# Vitis vinifera VIT_01s0010g00680 (Histidine kinase/HSP90-like ATPase domain-containing protein) [F6HGF1]

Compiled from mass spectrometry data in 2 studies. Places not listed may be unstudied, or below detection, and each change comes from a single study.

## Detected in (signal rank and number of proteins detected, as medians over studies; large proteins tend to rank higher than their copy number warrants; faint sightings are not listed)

- leaf (Vitis vinifera with Grapevine red blotch virus); rank 60 of 3000 (1 study)
- leaf; rank 64 of 2900 (1 study)
- young leaf (Vitis vinifera with Grapevine red blotch virus); rank 110 of 2400 (1 study)
- young leaf; rank 110 of 2400 (1 study)
- berry mesocarp; rank 410 of 1400 (1 study)
- leaf petiole (Vitis vinifera with Grapevine red blotch virus); rank 2000 of 4000 (1 study)
- leaf petiole; rank 2300 of 3900 (1 study)

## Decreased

- veraison vs pre-veraison [berry mesocarp of Niagara Rosada grapevine]: 8.5× (n=3)
- post-veraison vs pre-veraison [berry mesocarp of Niagara Rosada grapevine]: 8.1× (n=3)